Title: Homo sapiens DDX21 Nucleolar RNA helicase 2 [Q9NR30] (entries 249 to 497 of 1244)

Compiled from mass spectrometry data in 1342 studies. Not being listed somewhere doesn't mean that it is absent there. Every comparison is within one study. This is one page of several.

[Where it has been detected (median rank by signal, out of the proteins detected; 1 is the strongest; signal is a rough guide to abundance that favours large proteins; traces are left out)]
luminal progenitor cells — no. 360 of 5800 (1 study)
Panc-1 cells — no. 340 of 5300 (9 studies, middle half 170 to 480)
SiHa cells (Homo sapiens with Human papillomavirus type 16) — no. 290 of 3900 (1 study)
CuFi-5 cells — no. 280 of 3700 (1 study)
hTERT RPE-1 cells — no. 400 of 7100 (3 studies, 220 to 770)
proximal tubular epithelial cells — no. 380 of 6400 (1 study)
activated CD4+ T cells — no. 280 of 3400 (1 study)
MDA-MB-231 cells — no. 310 of 4200 (39 studies, middle half 170 to 630)
THP-1 cells — no. 320 of 4400 (20 studies, middle half 220 to 440)
SK-N-BE(2)-C cells — no. 330 of 4700 (1 study)
H226 cells — no. 270 of 3100 (1 study)
DLD-1 cells — no. 300 of 3800 (9 studies, middle half 240 to 400)
Caki-1 cells — no. 230 of 2200 (3 studies, 210 to 480)
HFE cells — no. 200 of 1700 (1 study)
HCCLM3 cells — no. 370 of 5800 (1 study)
PC-3 cells — no. 380 of 5800 (10 studies, middle half 260 to 530)
DU145 cells — no. 390 of 6200 (2 studies, 310 to 470)
OVSAHO cells — no. 350 of 5000 (1 study)
H1688 cells — no. 230 of 2200 (1 study)
LGG275 astrocytoma cells — no. 370 of 5300 (1 study)
Jurkat cells — no. 390 of 5900 (18 studies, middle half 270 to 540)
HPB-ALL cells — no. 290 of 3200 (1 study)
MOLT-16 cells — no. 300 of 3400 (1 study)
92-1 cells — no. 280 of 2900 (1 study)
CCRF-CEM cells — no. 310 of 3600 (1 study)
CD8+ CAR-T cells — no. 420 of 6400 (1 study)
Hs 578T cells — no. 390 of 5600 (2 studies, 150 to 640)
CD34+ hematopoietic stem/progenitor cells — no. 440 of 7000 (1 study)
OCI cells — no. 280 of 2900 (1 study)
AGS cells — no. 380 of 5300 (3 studies, 380 to 590)
NBL-S cells — no. 330 of 3900 (1 study)
SK-MEL-28 cells — no. 440 of 7000 (2 studies, 310 to 580)
iPSC-derived cardiomyocyte differentiation culture — no. 350 of 4400 (1 study)
HepG2 cells — no. 420 of 5800 (21 studies, middle half 320 to 530)
VCaP cells — no. 430 of 6300 (2 studies, 210 to 660)
HFF-1 cells (Homo sapiens with Human betaherpesvirus 5) — no. 390 of 5100 (1 study)
COR-L24 cells — no. 510 of 8500 (1 study)
MV4-11 cells — no. 440 of 6300 (6 studies, 240 to 680)
WM239A cells — no. 470 of 7200 (1 study)
glioma stem cells — no. 470 of 7000 (3 studies, 250 to 580)
SQ20B cells — no. 320 of 3200 (1 study)
LS174T cells — no. 390 of 4700 (2 studies, 340 to 430)
A431/CCKBR cells — no. 340 of 3500 (1 study)
HEL cells — no. 420 of 5500 (1 study)
MAST109 cells — no. 530 of 8700 (1 study)
iPSC-derived endothelial cells — no. 480 of 6700 (1 study)
trophoblast stem cells — no. 420 of 5200 (2 studies, 370 to 460)
SK-N-SH cells (Homo sapiens with Japanese encephalitis virus) — no. 330 of 3200 (1 study)
hCMEC/D3 cells — no. 430 of 5500 (2 studies, 370 to 500)
ACH-3P cells — no. 300 of 2600 (1 study)
low-density neutrophils — no. 330 of 3200 (1 study)
NT2-D1 cells — no. 410 of 4800 (1 study)
SW480 cells — no. 470 of 6500 (9 studies, middle half 170 to 520)
MCF10A cells — no. 350 of 3400 (11 studies, middle half 270 to 650)
AsPC-1 cells — no. 380 of 4000 (3 studies, 320 to 1100)
T cells — no. 390 of 4200 (6 studies, 120 to 850)
SK-N-SH cells (Homo sapiens with West Nile virus) — no. 340 of 3200 (1 study)
RCC4 cells — no. 480 of 6300 (1 study)
C3A cells — no. 360 of 3400 (1 study)
prostate tumor orthograft (Homo sapiens with Mus musculus) — no. 340 of 3000 (1 study)
MCF7 cells — no. 400 of 4200 (36 studies, middle half 250 to 590)
HUVEC — no. 490 of 6300 (6 studies, 300 to 810)
CHME3 cells — no. 380 of 3800 (1 study)
PEER cells — no. 360 of 3400 (1 study)
OKF6/TERT1 cells — no. 400 of 4100 (1 study)
HEK293T cells (Homo sapiens with Human immunodeficiency virus 1) — no. 180 of 800 (1 study)
brain endothelial cells — no. 580 of 8500 (1 study)
HFFF-TERT fibroblasts (Homo sapiens with human cytomegalovirus) — no. 480 of 5800 (1 study)
SK-N-SH cells — no. 360 of 3300 (1 study)
KM12SM cells — no. 520 of 6700 (1 study)
T-ALL cells — no. 440 of 4800 (2 studies, 360 to 520)
GAMG cells — no. 540 of 7000 (2 studies, 340 to 730)
P12-ICHIKAWA cells — no. 370 of 3300 (1 study)
KM12C cells — no. 540 of 6800 (1 study)
AMO-1 cells — no. 410 of 3900 (2 studies, 360 to 450)
HSMM-C3 cells — no. 420 of 4100 (1 study)
RPMI-8226 cells — no. 460 of 4900 (3 studies, 110 to 550)
T24 cells — no. 440 of 4400 (4 studies, 47 to 960)
NLF cells — no. 400 of 3600 (1 study)
Mast97 cells — no. 630 of 8700 (1 study)
AML cells — no. 510 of 5800 (4 studies, 30 to 750)
DKFZ-BT40 cells — no. 510 of 5600 (1 study)
A-498 cells — no. 490 of 5300 (2 studies, 370 to 620)
SK-MEL-239 cells — no. 460 of 4700 (1 study)
intrahepatic cholangiocarcinoma cell lines — no. 350 of 2700 (1 study)
EA.hy926 cells — no. 600 of 7900 (2 studies, 420 to 780)
ECRF24 cells — no. 390 of 3300 (1 study)
HSB-2 cells — no. 390 of 3300 (1 study)
RMG-1 cells — no. 340 of 2500 (1 study)
AC16 cells — no. 550 of 6500 (2 studies, 420 to 680)
A431 cells — no. 540 of 6200 (4 studies, 280 to 840)
LPS141 cells — no. 560 of 6600 (1 study)
2102Ep cells — no. 390 of 3200 (1 study)
A549-ACE2 cells (Homo sapiens with Severe acute respiratory syndrome-related coronavirus) — no. 520 of 5700 (1 study)
GSC456 glioblastoma stem cells — no. 580 of 7000 (1 study)
HepAD38 cells — no. 460 of 4400 (1 study)
C-33 A cells — no. 260 of 1400 (1 study)
HPDE cells — no. 360 of 2500 (1 study)
HBLAK cells — no. 350 of 2400 (1 study)
Caki-2 cells — no. 400 of 3300 (1 study)
H441 cells — no. 630 of 7600 (3 studies, 400 to 740)
head and neck squamous cell carcinoma tumor — no. 690 of 9200 (1 study)
BJ-5ta cells — no. 580 of 6400 (1 study)
neural stem cells — no. 670 of 8400 (2 studies, 560 to 770)
H9 embryonic stem cells — no. 490 of 4600 (1 study)
peripheral blood AML blasts — no. 540 of 5500 (1 study)
RPE1 cells — no. 410 of 3000 (5 studies, 100 to 600)
NCI-H2030 cells — no. 550 of 5600 (2 studies, 490 to 620)
peripheral blood leukemia cells — no. 560 of 5600 (3 studies, 530 to 580)
neural progenitor cells — no. 600 of 6500 (4 studies, 320 to 1000)
T47D cells — no. 480 of 4200 (8 studies, middle half 350 to 600)
MKL-1 cells (Homo sapiens with Merkel cell polyomavirus) — no. 470 of 3900 (1 study)
trophectoderm stem cells — no. 410 of 3000 (1 study)
diffuse intrinsic pontine glioma cells — no. 390 of 2600 (1 study)
astrocytes (Homo sapiens with Human immunodeficiency virus 1 with Severe acute respiratory syndrome coronavirus 2) — no. 560 of 5600 (1 study)
CaOV3 cells — no. 540 of 5000 (1 study)
bronchial epithelial cells — no. 460 of 3700 (3 studies, 420 to 1600)
CD4+ CAR-T cells — no. 550 of 5100 (1 study)
SW1463 cells — no. 710 of 8600 (1 study)
HGEK-16 gingival keratinocytes — no. 430 of 3100 (1 study)
SW48 cells — no. 450 of 3400 (1 study)
786-O cells — no. 320 of 1600 (3 studies, 260 to 390)
IMR-32 cells — no. 440 of 3200 (1 study)
WM989-A6-G3 cells — no. 130 of 280 (1 study)
MM.1S cells — no. 590 of 5600 (8 studies, middle half 220 to 870)
BT-474 cells — no. 600 of 5800 (4 studies, 430 to 780)
SUP-T1 cells — no. 410 of 2700 (2 studies, 280 to 550)
U251 cells — no. 580 of 5400 (3 studies, 560 to 1000)
NCI-H838 cells — no. 440 of 3100 (1 study)
BT-549 cells — no. 610 of 5900 (4 studies, 200 to 820)
SeAx cells — no. 470 of 3500 (1 study)
PNT1A cells — no. 580 of 5300 (1 study)
MRC-5 cells (Homo sapiens with Simian adenovirus Y25 with Severe acute respiratory syndrome coronavirus 2) — no. 620 of 5900 (1 study)
pericytes — no. 660 of 6500 (1 study)
H4 neuroglioma cells — no. 480 of 3500 (1 study)
pancreatic stellate cells — no. 540 of 4200 (1 study)
SK-N-BE(2) cells — no. 670 of 6600 (2 studies, 81 to 1300)
CD34+ bone marrow cells — no. 530 of 4100 (1 study)
blastocyst — no. 630 of 5800 (1 study)
iPSC-derived neuronal cells — no. 730 of 7600 (1 study)
DKFZ-BT66 cells — no. 640 of 5700 (1 study)
Huh7 xenograft tumor (Homo sapiens with Mus musculus) — no. 560 of 4400 (1 study)
RPTEC/TERT1 cells — no. 490 of 3300 (2 studies, 240 to 740)
endothelial cells — no. 440 of 2700 (2 studies, 420 to 460)
LP-1 cells — no. 760 of 8100 (1 study)
RERF-LC-KJ cells — no. 490 of 3300 (1 study)
MDA-MB-436 cells — no. 350 of 1600 (1 study)
MRC-5 cells — no. 600 of 4700 (2 studies, 200 to 990)
BeWo b30 cells — no. 550 of 4000 (1 study)
B-ALL cells — no. 370 of 1800 (1 study)
MNT-1 cells — no. 660 of 5800 (2 studies, 440 to 880)
UPMD2 cells — no. 490 of 3200 (1 study)
kidney endothelial cells — no. 800 of 8500 (1 study)
VM-Cub-1 cells — no. 430 of 2400 (1 study)
pericytes (Homo sapiens with Human immunodeficiency virus 1 with Severe acute respiratory syndrome coronavirus 2) — no. 710 of 6500 (1 study)
bone marrow mesenchymal stem cells — no. 660 of 5500 (2 studies, 290 to 1000)
brain microvascular endothelial cells — no. 620 of 4900 (5 studies, 530 to 920)
LN-18 cells — no. 430 of 2300 (1 study)
HGEK-16 gingival keratinocytes (Homo sapiens with Aggregatibacter aphrophilus with Aggregatibacter actinomycetemcomitans) — no. 520 of 3300 (1 study)
AML blasts — no. 690 of 5800 (2 studies, 680 to 700)
SUIT-2 cells — no. 440 of 2300 (2 studies, 410 to 470)
CD4+CCR6+ T cells — no. 650 of 5000 (1 study)
limbal epithelial stem cells — no. 590 of 4100 (1 study)
bone marrow plasma cells — no. 650 of 4900 (2 studies, 470 to 830)
epithelial cells — no. 500 of 2900 (1 study)
Ishikawa cells — no. 680 of 5400 (2 studies, 330 to 1000)
iPSC-derived retinal pigment epithelium — no. 810 of 7600 (1 study)
H1299 cells — no. 800 of 7300 (3 studies, 200 to 1600)
patient-derived tumoroids — no. 770 of 6600 (1 study)
enteroids — no. 750 of 6300 (1 study)
epidermal keratinocytes — no. 550 of 3400 (2 studies, 380 to 720)
CD8+ T cells — no. 510 of 2800 (2 studies, 380 to 630)
HEK293T cells (Homo sapiens with Human immunodeficiency virus 2) — no. 280 of 820 (1 study)
imBMEP-A cells — no. 570 of 3500 (1 study)
hepatic stellate cells — no. 780 of 6400 (1 study)
astrocytes (Homo sapiens with Severe acute respiratory syndrome coronavirus 2) — no. 730 of 5600 (1 study)
embryo — no. 340 of 1200 (1 study)
lung endothelial cells — no. 900 of 8500 (1 study)
iPSC-derived neural cells — no. 900 of 8300 (1 study)
HGEK-16 gingival keratinocytes (Homo sapiens with Aggregatibacter aphrophilus) — no. 570 of 3300 (1 study)
glioblastoma cells — no. 790 of 6400 (5 studies, 410 to 2600)
H1975 cells — no. 540 of 3000 (1 study)
H1792 cells — no. 540 of 2900 (1 study)
cancer-associated fibroblasts — no. 820 of 6700 (2 studies, 410 to 1200)
intracellular in epithelial cells (Pseudomonas aeruginosa with Homo sapiens) — no. 660 of 4200 (1 study)
Ewing sarcoma cells — no. 860 of 7300 (1 study)
umbilical vein endothelial cells — no. 650 of 4100 (6 studies, 330 to 970)
iPSC-derived midbrain progenitor cells — no. 820 of 6700 (1 study)
HCC38 cells — no. 310 of 960 (1 study)
induced neurons — no. 840 of 6700 (4 studies, 410 to 1700)
naive T cells — no. 750 of 5400 (1 study)
iPSC-derived myoblasts — no. 770 of 5700 (1 study)
pericytes (Homo sapiens with Severe acute respiratory syndrome coronavirus 2) — no. 820 of 6500 (1 study)
HK-2 cells — no. 700 of 4600 (2 studies, 540 to 870)
OMM2.5 cells — no. 600 of 3400 (1 study)
leukemic stem/progenitor cells — no. 930 of 7800 (1 study)
induced regulatory T cells — no. 620 of 3500 (1 study)
valve interstitial cells — no. 920 of 7600 (1 study)
colon organoids — no. 780 of 5400 (2 studies, 600 to 960)
mesenchymal stem cells — no. 740 of 4800 (4 studies, 89 to 1200)
hESC-derived organoids — no. 900 of 7200 (1 study)
mobilized peripheral blood CD34+ cells — no. 970 of 8300 (1 study)
UMRC-2 cells — no. 520 of 2400 (1 study)
H1944 cells — no. 560 of 2700 (1 study)
BT12 cells — no. 520 of 2400 (1 study)
keratinocytes — no. 710 of 4200 (4 studies, 420 to 1200)
SK-OV-3 cells — no. 720 of 4400 (4 studies, 660 to 1500)
bone marrow stromal stem cells — no. 660 of 3700 (1 study)
B cells — no. 770 of 4900 (2 studies, 360 to 1200)
lymphoma cell lines — no. 1100 of 9100 (1 study)
colorectal cancer organoids — no. 880 of 6200 (3 studies, 190 to 1900)
DAOY cells — no. 860 of 5900 (2 studies, 770 to 960)
MUTZ-3 cells — no. 730 of 4200 (1 study)
OPM-2 cells — no. 1000 of 8100 (1 study)
colorectal adenoma — no. 820 of 5200 (2 studies, 720 to 920)
myospheres — no. 560 of 2500 (1 study)
KARPAS-45 cells — no. 660 of 3400 (1 study)
BxPC-3 cells — no. 660 of 3300 (3 studies, 490 to 660)
PL45 cells — no. 570 of 2500 (1 study)
testis — no. 870 of 5700 (1 study)
iPSC-derived astrocytes (Homo sapiens with JC polyomavirus) — no. 1000 of 7600 (1 study)
prostate tumor xenograft — no. 450 of 1500 (1 study)
MCF7-TR cells — no. 420 of 1300 (1 study)
hematopoietic stem cells — no. 690 of 3500 (1 study)
BT40 cells — no. 800 of 4600 (1 study)
NCI-H292 cells — no. 530 of 2000 (1 study)
OSU-CLL cells — no. 340 of 840 (1 study)
HPAF-II cells — no. 620 of 2700 (3 studies, 620 to 730)
IMR-90 cells — no. 1000 of 7500 (1 study)
KGN cells — no. 780 of 4100 (3 studies, 550 to 1000)
ovarian carcinoma — no. 810 of 4400 (1 study)
LN-229 cells — no. 540 of 2000 (2 studies, 480 to 610)
HaCaT cells — no. 590 of 2300 (10 studies, middle half 390 to 820)
SiHa cells — no. 470 of 1400 (1 study)
NCH82 cells — no. 630 of 2600 (1 study)
tumor — no. 980 of 6200 (1 study)
H292 cells — no. 510 of 1700 (1 study)
placenta barrier model — no. 1100 of 7000 (1 study)
glioblastoma stem cells — no. 690 of 2900 (2 studies, 360 to 1000)
liver endothelial cells — no. 1200 of 8400 (1 study)
brainstem organoids — no. 700 of 3000 (1 study)
liver metastasis — no. 1100 of 7000 (1 study)
PeTa cells — no. 770 of 3700 (1 study)
medulloblastoma tumor — no. 1200 of 8300 (1 study)
ALL-SIL cells — no. 740 of 3300 (1 study)
SNU-387 cells — no. 1000 of 6300 (2 studies, 770 to 1300)
WaGa cells (Homo sapiens with Merkel cell polyomavirus) — no. 830 of 4200 (1 study)
maternal-fetal contact region — no. 450 of 1200 (1 study)
intermediate monocytes — no. 830 of 4100 (1 study)